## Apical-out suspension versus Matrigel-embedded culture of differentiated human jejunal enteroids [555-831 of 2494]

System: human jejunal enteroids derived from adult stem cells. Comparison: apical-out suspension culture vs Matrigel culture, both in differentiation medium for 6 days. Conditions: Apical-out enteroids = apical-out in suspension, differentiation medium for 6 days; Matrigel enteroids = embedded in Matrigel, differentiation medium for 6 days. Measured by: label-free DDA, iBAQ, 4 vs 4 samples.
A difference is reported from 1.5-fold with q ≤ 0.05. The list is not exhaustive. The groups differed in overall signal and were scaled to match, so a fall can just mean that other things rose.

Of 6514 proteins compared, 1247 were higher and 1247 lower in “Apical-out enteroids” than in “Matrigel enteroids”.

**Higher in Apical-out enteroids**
symbol	accession	name	fold_change	replicates_agreeing	q
TBC1D22B	Q9NU19	TBC1 domain family member 22B	7.7-fold	4/4	0.04
GPA33	Q99795	Cell surface A33 antigen	7.7-fold	4/4	0.0003
LIPA	P38571	Lysosomal acid lipase/cholesteryl ester hydrolase	7.7-fold	4/4	0.003
CBR3	O75828	Carbonyl reductase [NADPH] 3	7.7-fold	4/4	0.0004
CLIC5	Q9NZA1	Chloride intracellular channel protein 5	7.6-fold	4/4	0.0007
CTH	P32929	Cystathionine gamma-lyase	7.6-fold	4/4	0.007
ANXA9	O76027	Annexin A9	7.6-fold	4/4	0.006
NUF2	Q9BZD4	Kinetochore protein Nuf2	7.6-fold	4/4	0.003
SHROOM3	Q8TF72	Protein Shroom3	7.6-fold	4/4	0.001
AMACR	Q9UHK6	Alpha-methylacyl-CoA racemase	7.5-fold	4/4	0.001
RILP	Q96NA2	Rab-interacting lysosomal protein	7.5-fold	4/4	0.003
RIOK3	O14730	Serine/threonine-protein kinase RIO3	7.4-fold	4/4	0.007
CLDN15	P56746	Claudin-15	7.4-fold	4/4	0.001
SI	P14410	Sucrase-isomaltase, intestinal	7.4-fold	4/4	0.001
HSD17B11	Q8NBQ5	Estradiol 17-beta-dehydrogenase 11	7.3-fold	4/4	0.0002
SLC35B3	Q9H1N7	Adenosine 3'-phospho 5'-phosphosulfate transporter 2	7.3-fold	2/2	0.04
ACOX2	Q99424	Peroxisomal acyl-coenzyme A oxidase 2	7.3-fold	4/4	0.002
B3GNT8	Q7Z7M8	UDP-GlcNAc:betaGal beta-1,3-N-acetylglucosaminyltransferase 8	7.3-fold	3/3	0.007
FUT6	P51993	4-galactosyl-N-acetylglucosaminide 3-alpha-L-fucosyltransferase FUT6	7.2-fold	3/3	0.005
ABCA2	Q9BZC7	ATP-binding cassette sub-family A member 2	7.1-fold	2/2	0.02
MLKL	Q8NB16	Mixed lineage kinase domain-like protein	7.1-fold	3/3	0.03
GDF15	Q99988	Growth/differentiation factor 15	7-fold	4/4	0.006
PCK2	Q16822	Phosphoenolpyruvate carboxykinase [GTP], mitochondrial	7-fold	4/4	0.0003
SDR16C5	Q8N3Y7	Epidermal retinol dehydrogenase 2	6.9-fold	4/4	0.006
SLC37A4	O43826	Glucose-6-phosphate exchanger SLC37A4	6.9-fold	4/4	0.0009
PNPLA2	Q96AD5	Patatin-like phospholipase domain-containing protein 2	6.9-fold	4/4	0.0009
ERO1B	Q86YB8	ERO1-like protein beta	6.8-fold	2/2	0.02
APOB	P04114	Apolipoprotein B-100	6.8-fold	4/4	0.002
AAMDC	Q9H7C9	Mth938 domain-containing protein	6.7-fold	4/4	0.004
MGAT1	P26572	Alpha-1,3-mannosyl-glycoprotein 2-beta-N-acetylglucosaminyltransferase	6.7-fold	4/4	0.005
ACBD5	Q5T8D3	Acyl-CoA-binding domain-containing protein 5	6.7-fold	4/4	0.0003
PTGR1	Q14914	Prostaglandin reductase 1	6.7-fold	4/4	0.002
TRIM21	P19474	E3 ubiquitin-protein ligase TRIM21	6.7-fold	4/4	0.005
RIGI	O95786	Antiviral innate immune response receptor RIG-I	6.6-fold	4/4	0.005
HTATIP2	Q9BUP3	Protein HTATIP2	6.6-fold	4/4	0.002
AGMAT	Q9BSE5	Guanidino acid hydrolase, mitochondrial	6.6-fold	4/4	0.002
SLC25A15	Q9Y619	Mitochondrial ornithine transporter 1	6.5-fold	4/4	0.0006
ZFYVE26	Q68DK2	Zinc finger FYVE domain-containing protein 26	6.5-fold	4/4	0.007
GLS	O94925	Glutaminase kidney isoform, mitochondrial	6.5-fold	4/4	0.0004
GSDMB	Q8TAX9	Gasdermin-B	6.5-fold	4/4	0.002
SH2D4A	Q9H788	SH2 domain-containing protein 4A	6.4-fold	4/4	0.03
SPECC1	Q5M775	Cytospin-B	6.4-fold	4/4	0.03
CCNY	Q8ND76	Cyclin-Y	6.4-fold	4/4	0.03
G6PC3	Q9BUM1	Glucose-6-phosphatase 3	6.4-fold	2/2	0.008
B3GNT7	Q8NFL0	UDP-GlcNAc:betaGal beta-1,3-N-acetylglucosaminyltransferase 7	6.3-fold	4/4	0.008
NLRP6	P59044	NACHT, LRR and PYD domains-containing protein 6	6.2-fold	3/3	0.01
SDSL	Q96GA7	Serine dehydratase-like	6.2-fold	4/4	0.001
S100A8	P05109	Protein S100-A8	6.2-fold	2/2	0.04
PLS1	Q14651	Plastin-1	6.2-fold	4/4	0.0003
PEPD	P12955	Xaa-Pro dipeptidase	6.2-fold	4/4	0.0005
SLC34A2	O95436	Sodium-dependent phosphate transport protein 2B	6.2-fold	4/4	0.004
NOS2	P35228	Nitric oxide synthase, inducible	6.1-fold	4/4	0.007
ABCD4	O14678	Lysosomal cobalamin transporter ABCD4	6.1-fold	4/4	0.03
ACADSB	P45954	Short/branched chain specific acyl-CoA dehydrogenase, mitochondrial	6.1-fold	4/4	0.0004
CLCN5	P51795	H(+)/Cl(-) exchange transporter 5	6.1-fold	3/3	0.005
HLA-DQB1	P01920	HLA class II histocompatibility antigen, DQ beta 1 chain	6-fold	3/3	0.004
F8A1	P23610	40-kDa huntingtin-associated protein	6-fold	4/4	0.0009
FMO4	P31512	Dimethylaniline monooxygenase [N-oxide-forming] 4	6-fold	2/2	0.03
MAST4	O15021	Microtubule-associated serine/threonine-protein kinase 4	5.9-fold	3/3	0.01
LRRC75A	Q8NAA5	Leucine-rich repeat-containing protein 75A	5.9-fold	4/4	0.001
HTRA1	Q92743	Serine protease HTRA1	5.9-fold	4/4	0.02
MCUR1	Q96AQ8	Mitochondrial calcium uniporter regulator 1	5.9-fold	4/4	0.03
ABAT	P80404	4-aminobutyrate aminotransferase, mitochondrial	5.8-fold	4/4	0.0006
COBLL1	Q53SF7	Cordon-bleu protein-like 1	5.8-fold	4/4	0.002
AHCYL2	Q96HN2	Adenosylhomocysteinase 3	5.8-fold	4/4	0.001
EPHX1	P07099	Epoxide hydrolase 1	5.8-fold	4/4	0.001
GBA2	Q9HCG7	Non-lysosomal glucosylceramidase	5.7-fold	4/4	0.0006
HACL1	Q9UJ83	2-hydroxyacyl-CoA lyase 1	5.7-fold	4/4	0.002
CYP4F2	P78329	Cytochrome P450 4F2	5.7-fold	4/4	0.004
RASA2	Q15283	Ras GTPase-activating protein 2	5.7-fold	3/3	0.02
STBD1	O95210	Starch-binding domain-containing protein 1	5.7-fold	4/4	0.002
MGAM2	Q2M2H8	Probable maltase-glucoamylase 2	5.7-fold	4/4	0.002
MFN2	O95140	Mitofusin-2	5.7-fold	4/4	0.001
PKLR	P30613	Pyruvate kinase PKLR	5.7-fold	4/4	0.02
PIGR	P01833	Polymeric immunoglobulin receptor	5.6-fold	4/4	0.01
HEBP1	Q9NRV9	Heme-binding protein 1	5.6-fold	4/4	0.0003
ATP9A	O75110	Probable phospholipid-transporting ATPase IIA	5.6-fold	3/3	0.009
UGT1A6	P19224	UDP-glucuronosyltransferase 1A6	5.6-fold	4/4	0.001
NDUFAF5	Q5TEU4	Arginine-hydroxylase NDUFAF5, mitochondrial	5.6-fold	4/4	0.004
CD68	P34810	Macrosialin	5.6-fold	4/4	0.0009
ACOT11	Q8WXI4	Acyl-coenzyme A thioesterase 11	5.6-fold	4/4	0.002
GDPD3	Q7L5L3	Lysophospholipase D GDPD3	5.6-fold	4/4	0.01
TDRD7	Q8NHU6	Tudor domain-containing protein 7	5.5-fold	3/3	0.01
DHRS3	O75911	Short-chain dehydrogenase/reductase 3	5.5-fold	4/4	0.002
LCP1	P13796	Plastin-2	5.5-fold	4/4	0.0003
ZZEF1	O43149	Zinc finger ZZ-type and EF-hand domain-containing protein 1	5.5-fold	4/4	0.002
PRR15	Q8IV56	Proline-rich protein 15	5.5-fold	4/4	0.01
Akr1d1	Q8VCX1	Aldo-keto reductase family 1 member D1	5.4-fold	4/4	0.002
SLC27A4	Q6P1M0	Long-chain fatty acid transport protein 4	5.4-fold	4/4	0.0006
PLIN2	Q99541	Perilipin-2	5.3-fold	4/4	0.0005
KHK	P50053	Ketohexokinase	5.3-fold	4/4	0.002
GALM	Q96C23	Galactose mutarotase	5.3-fold	4/4	0.002
OAT	P04181	Ornithine aminotransferase, mitochondrial	5.3-fold	4/4	0.0003
DMXL1	Q9Y485	DmX-like protein 1	5.3-fold	2/2	0.04
MUC20	Q8N307	Mucin-20	5.3-fold	4/4	0.01
ACSF2	Q96CM8	Medium-chain acyl-CoA ligase ACSF2, mitochondrial	5.2-fold	4/4	0.001
RACGAP1	Q9H0H5	Rac GTPase-activating protein 1	5.2-fold	3/3	0.009
TCF25	Q9BQ70	Ribosome quality control complex subunit TCF25	5.2-fold	4/4	0.01
MB21D2	Q8IYB1	Nucleotidyltransferase MB21D2	5.2-fold	4/4	0.01
HIGD1A	Q9Y241	HIG1 domain family member 1A, mitochondrial	5.2-fold	4/4	0.03
PIGQ	Q9BRB3	Phosphatidylinositol N-acetylglucosaminyltransferase subunit Q	5.2-fold	4/4	0.005
KIF14	Q15058	Kinesin-like protein KIF14	5.2-fold	2/2	0.03
HNF4A	P41235	Hepatocyte nuclear factor 4-alpha	5.1-fold	4/4	0.001
FHOD1	Q9Y613	FH1/FH2 domain-containing protein 1	5.1-fold	4/4	0.003
TRAM1	Q15629	Translocating chain-associated membrane protein 1	5.1-fold	4/4	0.0006
TXNRD1	Q16881	Thioredoxin reductase 1, cytoplasmic	5.1-fold	4/4	0.0005
CTSA	P10619	Lysosomal protective protein	5-fold	4/4	0.0003
PSENEN	Q9NZ42	Gamma-secretase subunit PEN-2	5-fold	4/4	0.0003
PRKCD	Q05655	Protein kinase C delta type	5-fold	4/4	0.003
PITPNM1	O00562	Membrane-associated phosphatidylinositol transfer protein 1	4.9-fold	4/4	0.004
TKFC	Q3LXA3	Triokinase/FMN cyclase	4.9-fold	4/4	0.002
Exoc6b	A6H5Z3	Exocyst complex component 6B	4.9-fold	4/4	0.005
MAN2B2	Q9Y2E5	Epididymis-specific alpha-mannosidase	4.9-fold	4/4	0.001
HEPH	Q9BQS7	Hephaestin	4.9-fold	4/4	0.002
BPNT1	O95861	3'(2'),5'-bisphosphate nucleotidase 1	4.8-fold	4/4	0.0003
ACADM	P11310	Medium-chain specific acyl-CoA dehydrogenase, mitochondrial	4.8-fold	4/4	0.0004
NEU1	Q99519	Sialidase-1	4.8-fold	4/4	0.0006
MYL9	P24844	Myosin regulatory light polypeptide 9	4.8-fold	4/4	0.005
SEPHS2	Q99611	Selenide, water dikinase 2	4.8-fold	4/4	0.004
TDP2	O95551	Tyrosyl-DNA phosphodiesterase 2	4.8-fold	4/4	0.01
WIPF3	A6NGB9	WAS/WASL-interacting protein family member 3	4.8-fold	3/3	0.01
CRYL1	Q9Y2S2	Lambda-crystallin homolog	4.8-fold	4/4	0.0003
SLC25A16	P16260	Solute carrier family 25 member 16	4.8-fold	4/4	0.003
ALDH3B1	P43353	Aldehyde dehydrogenase family 3 member B1	4.8-fold	4/4	0.002
DNM1	Q05193	Dynamin-1	4.8-fold	4/4	0.03
NDRG1	Q92597	Protein NDRG1	4.8-fold	4/4	0.0002
SCARB1	Q8WTV0	Scavenger receptor class B member 1	4.7-fold	4/4	0.004
TP53I3	Q53FA7	Quinone oxidoreductase PIG3	4.7-fold	4/4	0.03
FUNDC2	Q9BWH2	FUN14 domain-containing protein 2	4.7-fold	3/3	0.007
RIPK3	Q9Y572	Receptor-interacting serine/threonine-protein kinase 3	4.7-fold	4/4	0.003
MTARC2	Q969Z3	Mitochondrial amidoxime reducing component 2	4.7-fold	4/4	0.001
GDPD1	Q8N9F7	Lysophospholipase D GDPD1	4.7-fold	4/4	0.006
FBXO6	Q9NRD1	F-box only protein 6	4.7-fold	4/4	0.005
SLC51B	Q86UW2	Organic solute transporter subunit beta	4.7-fold	3/3	0.002
CRYM	Q14894	Ketimine reductase mu-crystallin	4.6-fold	3/3	0.01
C4orf33	Q8N1A6	UPF0462 protein C4orf33	4.6-fold	3/3	0.02
PLD1	Q13393	Phospholipase D1	4.6-fold	4/4	0.003
HDAC6	Q9UBN7	Protein deacetylase HDAC6	4.6-fold	4/4	0.03

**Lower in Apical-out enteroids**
gene	accession	protein	fold_change	replicates_agreeing	q
TYW1/TYW1B	Q9NV66	S-adenosyl-L-methionine-dependent tRNA 4-demethylwyosine synthase TYW1	5.2-fold	4/4	0.01
Ints14	Q8R3P6	Integrator complex subunit 14	5.1-fold	4/4	0.003
MMTAG2	Q9BU76	Multiple myeloma tumor-associated protein 2	5.1-fold	4/4	0.006
POLR1B	Q9H9Y6	DNA-directed RNA polymerase I subunit RPA2	5-fold	4/4	0.02
UTP18	Q9Y5J1	U3 small nucleolar RNA-associated protein 18 homolog	5-fold	4/4	0.003
NUDCD3	Q8IVD9	NudC domain-containing protein 3	5-fold	4/4	0.006
IGSF8	Q969P0	Immunoglobulin superfamily member 8	5-fold	3/3	0.01
HEATR6	Q6AI08	HEAT repeat-containing protein 6	5-fold	4/4	0.01
SPTLC2	O15270	Serine palmitoyltransferase 2	5-fold	4/4	0.0007
AASDHPPT	Q9NRN7	L-aminoadipate-semialdehyde dehydrogenase-phosphopantetheinyl transferase	5-fold	4/4	0.01
MED16	Q9Y2X0	Mediator of RNA polymerase II transcription subunit 16	5-fold	4/4	0.005
IGF2R	P11717	Cation-independent mannose-6-phosphate receptor	5-fold	4/4	0.002
RPRD1A	Q96P16	Regulation of nuclear pre-mRNA domain-containing protein 1A	4.9-fold	4/4	0.005
POLD1	P28340	DNA polymerase delta catalytic subunit	4.9-fold	4/4	0.002
Rps6kb1	Q8BSK8	Ribosomal protein S6 kinase beta-1	4.9-fold	3/3	0.006
CDK6	Q00534	Cyclin-dependent kinase 6	4.9-fold	4/4	0.002
RCC2	Q9P258	Protein RCC2	4.9-fold	4/4	0.001
ANKS6	Q68DC2	Ankyrin repeat and SAM domain-containing protein 6	4.9-fold	3/3	0.02
NGDN	Q8NEJ9	Neuroguidin	4.8-fold	4/4	0.02
POLD3	Q15054	DNA polymerase delta subunit 3	4.8-fold	3/3	0.009
CA12	O43570	Carbonic anhydrase 12	4.8-fold	4/4	0.002
BRD2	P25440	Bromodomain-containing protein 2	4.8-fold	4/4	0.008
CEMIP	Q8WUJ3	Cell migration-inducing and hyaluronan-binding protein	4.8-fold	4/4	0.006
TCF20	Q9UGU0	Transcription factor 20	4.8-fold	4/4	0.004
ACSL4	O60488	Long-chain-fatty-acid--CoA ligase 4	4.8-fold	4/4	0.002
PRMT7	Q9NVM4	Protein arginine N-methyltransferase 7	4.8-fold	3/3	0.01
ADAM15	Q13444	Disintegrin and metalloproteinase domain-containing protein 15	4.7-fold	4/4	0.006
URB1	O60287	Nucleolar pre-ribosomal-associated protein 1	4.7-fold	4/4	0.003
PYCR1	P32322	Pyrroline-5-carboxylate reductase 1, mitochondrial	4.7-fold	4/4	0.0007
OSBPL10	Q9BXB5	Oxysterol-binding protein-related protein 10	4.7-fold	4/4	0.007
SRD5A3	Q9H8P0	Polyprenal reductase	4.7-fold	2/2	0.03
BMS1	Q14692	Ribosome biogenesis protein BMS1 homolog	4.7-fold	4/4	0.002
EHD2	Q9NZN4	EH domain-containing protein 2	4.7-fold	4/4	0.02
TBXAS1	P24557	Thromboxane-A synthase	4.6-fold	4/4	0.005
RIOK2	Q9BVS4	Serine/threonine-protein kinase RIO2	4.6-fold	3/3	0.008
DCK	P27707	Deoxycytidine kinase	4.6-fold	4/4	0.002
AHR	P35869	Aryl hydrocarbon receptor	4.6-fold	4/4	0.004
XPO5	Q9HAV4	Exportin-5	4.6-fold	4/4	0.003
IPMK	Q8NFU5	Inositol polyphosphate multikinase	4.6-fold	4/4	0.005
SELENOH	Q8IZQ5	Selenoprotein H	4.5-fold	4/4	0.003
QSOX2	Q6ZRP7	Sulfhydryl oxidase 2	4.5-fold	4/4	0.004
PPP1R1B	Q9UD71	Protein phosphatase 1 regulatory subunit 1B	4.5-fold	4/4	0.004
CHTF18	Q8WVB6	Chromosome transmission fidelity protein 18 homolog	4.5-fold	3/3	0.01
CEMIP2	Q9UHN6	Cell surface hyaluronidase CEMIP2	4.5-fold	4/4	0.009
ITGA6	P23229	Integrin alpha-6	4.5-fold	4/4	0.0005
TESC	Q96BS2	Calcineurin B homologous protein 3	4.5-fold	4/4	0.002
Dcaf7	P61963	DDB1- and CUL4-associated factor 7	4.5-fold	4/4	0.002
DEGS2	Q6QHC5	Sphingolipid delta(4)-desaturase/C4-monooxygenase DES2	4.5-fold	4/4	0.03
LPCAT1	Q8NF37	Lysophosphatidylcholine acyltransferase 1	4.5-fold	4/4	0.003
RAB12	Q6IQ22	Ras-related protein Rab-12	4.5-fold	3/3	0.01
CD59	P13987	CD59 glycoprotein	4.5-fold	4/4	0.005
SEL1L3	Q68CR1	Protein sel-1 homolog 3	4.5-fold	4/4	0.01
ASMTL	O95671	Probable bifunctional dTTP/UTP pyrophosphatase/methyltransferase protein	4.5-fold	4/4	0.002
CD99	P14209	CD99 antigen	4.4-fold	4/4	0.007
PCNA	P12004	Proliferating cell nuclear antigen	4.4-fold	4/4	0.001
ELP4	Q96EB1	Elongator complex protein 4	4.4-fold	4/4	0.004
Phf6	Q9D4J7	PHD finger protein 6	4.4-fold	4/4	0.01
AQP5	P55064	Aquaporin-5	4.4-fold	3/3	0.02
TOR4A	Q9NXH8	Torsin-4A	4.4-fold	4/4	0.01
TP53BP1	Q12888	TP53-binding protein 1	4.4-fold	4/4	0.002
SMYD3	Q9H7B4	Histone-lysine N-methyltransferase SMYD3	4.4-fold	4/4	0.04
ZNF598	Q86UK7	E3 ubiquitin-protein ligase ZNF598	4.4-fold	4/4	0.004
METTL1	Q9UBP6	tRNA (guanine-N(7)-)-methyltransferase	4.4-fold	4/4	0.02
NPM3	O75607	Nucleoplasmin-3	4.4-fold	4/4	0.0005
CADPS	Q9ULU8	Calcium-dependent secretion activator 1	4.4-fold	4/4	0.01
CSNK1D	P48730	Casein kinase I isoform delta	4.3-fold	4/4	0.004
GRK2	P25098	Beta-adrenergic receptor kinase 1	4.3-fold	4/4	0.006
ZC3HAV1L	Q96H79	Zinc finger CCCH-type antiviral protein 1-like	4.3-fold	4/4	0.02
MED17	Q9NVC6	Mediator of RNA polymerase II transcription subunit 17	4.3-fold	4/4	0.04
POLR1G	O15446	DNA-directed RNA polymerase I subunit RPA34	4.3-fold	4/4	0.002
SMARCC1	Q92922	SWI/SNF complex subunit SMARCC1	4.3-fold	3/3	0.02
ELP3	Q9H9T3	Elongator complex protein 3	4.3-fold	4/4	0.003
POMK	Q9H5K3	Protein O-mannose kinase	4.3-fold	2/2	0.04
CBX5	P45973	Chromobox protein homolog 5	4.3-fold	4/4	0.003
UBR5	O95071	E3 ubiquitin-protein ligase UBR5	4.3-fold	4/4	0.004
PPP1R14B	Q96C90	Protein phosphatase 1 regulatory subunit 14B	4.3-fold	4/4	0.01
TMPRSS4	Q9NRS4	Transmembrane protease serine 4	4.2-fold	3/3	0.04
METTL17	Q9H7H0	Ribosome assembly protein METTL17, mitochondrial	4.2-fold	3/3	0.01
Tead1/Tead3	P30051	Transcriptional enhancer factor TEF-1	4.2-fold	4/4	0.004
CUSTOS	Q96C57	Protein CUSTOS	4.2-fold	3/3	0.01
CDC42EP1	Q00587	Cdc42 effector protein 1	4.2-fold	4/4	0.01
PNKP	Q96T60	Bifunctional polynucleotide phosphatase/kinase	4.2-fold	4/4	0.001
MSH2	P43246	DNA mismatch repair protein Msh2	4.2-fold	4/4	0.001
DOCK9	Q9BZ29	Dedicator of cytokinesis protein 9	4.2-fold	4/4	0.01
AJUBA	Q96IF1	LIM domain-containing protein ajuba	4.2-fold	4/4	0.009
CDKN2AIPNL	Q96HQ2	CDKN2AIP N-terminal-like protein	4.1-fold	4/4	0.002
ITPR1	Q14643	Inositol 1,4,5-trisphosphate-gated calcium channel ITPR1	4.1-fold	2/2	0.05
URI1	O94763	Unconventional prefoldin RPB5 interactor 1	4.1-fold	4/4	0.005
GRB7	Q14451	Growth factor receptor-bound protein 7	4.1-fold	4/4	0.003
BSCL2	Q96G97	Seipin	4.1-fold	2/2	0.009
STUB1	Q9UNE7	E3 ubiquitin-protein ligase CHIP	4.1-fold	4/4	0.008
Pip4p2	Q9CZX7	Type 2 phosphatidylinositol 4,5-bisphosphate 4-phosphatase	4.1-fold	2/2	0.03
SLC7A5	Q01650	Large neutral amino acids transporter small subunit 1	4.1-fold	4/4	0.001
GNB1L	Q9BYB4	Guanine nucleotide-binding protein subunit beta-like protein 1	4.1-fold	4/4	0.004
PHIP	Q8WWQ0	PH-interacting protein	4.1-fold	4/4	0.01
MAP3K20	Q9NYL2	Mitogen-activated protein kinase kinase kinase 20	4-fold	4/4	0.02
SHKBP1	Q8TBC3	SH3KBP1-binding protein 1	4-fold	4/4	0.002
CHD2	O14647	Chromodomain-helicase-DNA-binding protein 2	4-fold	4/4	0.03
TMX4	Q9H1E5	Thioredoxin-related transmembrane protein 4	4-fold	4/4	0.03
ABCF2	Q9UG63	ATP-binding cassette sub-family F member 2	4-fold	4/4	0.01
UTP15	Q8TED0	U3 small nucleolar RNA-associated protein 15 homolog	4-fold	4/4	0.004
DDX56	Q9NY93	Probable ATP-dependent RNA helicase DDX56	4-fold	4/4	0.008
SLX9	Q9NSI2	Ribosome biogenesis protein SLX9 homolog	4-fold	4/4	0.03
BRD7	Q9NPI1	Bromodomain-containing protein 7	4-fold	3/3	0.02
AACS	Q86V21	Acetoacetyl-CoA synthetase	3.9-fold	4/4	0.001
UBAP2	Q5T6F2	Ubiquitin-associated protein 2	3.9-fold	4/4	0.008
PWP2	Q15269	Periodic tryptophan protein 2 homolog	3.9-fold	4/4	0.002
DCAF13	Q9NV06	DDB1- and CUL4-associated factor 13	3.9-fold	4/4	0.01
GTF3C4	Q9UKN8	General transcription factor 3C polypeptide 4	3.9-fold	4/4	0.006
GEMIN4	P57678	Gem-associated protein 4	3.9-fold	4/4	0.04
IMP3	Q9NV31	U3 small nucleolar ribonucleoprotein protein IMP3	3.9-fold	4/4	0.001
LRWD1	Q9UFC0	Leucine-rich repeat and WD repeat-containing protein 1	3.9-fold	3/3	0.04
MED14	O60244	Mediator of RNA polymerase II transcription subunit 14	3.9-fold	4/4	0.007
GNE	Q9Y223	Bifunctional UDP-N-acetylglucosamine 2-epimerase/N-acetylmannosamine kinase	3.9-fold	4/4	0.002
WDR3	Q9UNX4	WD repeat-containing protein 3	3.9-fold	4/4	0.005
A2M	P01023	Alpha-2-macroglobulin	3.9-fold	4/4	0.007
NUP37	Q8NFH4	Nucleoporin Nup37	3.9-fold	4/4	0.002
CAV2	P51636	Caveolin-2	3.8-fold	4/4	0.01
DVL2	O14641	Segment polarity protein dishevelled homolog DVL-2	3.8-fold	4/4	0.01
STX6	O43752	Syntaxin-6	3.8-fold	4/4	0.002
BRD4	O60885	Bromodomain-containing protein 4	3.8-fold	4/4	0.03
TRIT1	Q9H3H1	tRNA dimethylallyltransferase	3.8-fold	3/3	0.02
GNL3	Q9BVP2	Guanine nucleotide-binding protein-like 3	3.8-fold	4/4	0.004
GMPR	P36959	GMP reductase 1	3.8-fold	4/4	0.01
XPNPEP3	Q9NQH7	Xaa-Pro aminopeptidase 3	3.8-fold	4/4	0.02
EXT2	Q93063	Exostosin-2	3.8-fold	3/3	0.02
TIMP1	P01033	Metalloproteinase inhibitor 1	3.8-fold	3/3	0.02
SMAD4	Q13485	Mothers against decapentaplegic homolog 4	3.8-fold	4/4	0.007
Fntb	Q8K2I1	Protein farnesyltransferase subunit beta	3.8-fold	4/4	0.005
LRSAM1	Q6UWE0	E3 ubiquitin-protein ligase LRSAM1	3.8-fold	4/4	0.005
DMD	P11532	Dystrophin	3.8-fold	4/4	0.01
MST1R	Q04912	Macrophage-stimulating protein receptor	3.8-fold	4/4	0.02
MLXIPL	Q9NP71	Carbohydrate-responsive element-binding protein	3.7-fold	3/3	0.02
SNTB1	Q13884	Beta-1-syntrophin	3.7-fold	4/4	0.002
SORL1	Q92673	Sortilin-related receptor	3.7-fold	4/4	0.01
PSMG3	Q9BT73	Proteasome assembly chaperone 3	3.7-fold	4/4	0.002
HSPA12A	O43301	Heat shock 70 kDa protein 12A	3.7-fold	4/4	0.004
EBNA1BP2	Q99848	Probable rRNA-processing protein EBP2	3.7-fold	4/4	0.02
AARSD1	Q9BTE6	Alanyl-tRNA editing protein Aarsd1	3.7-fold	4/4	0.002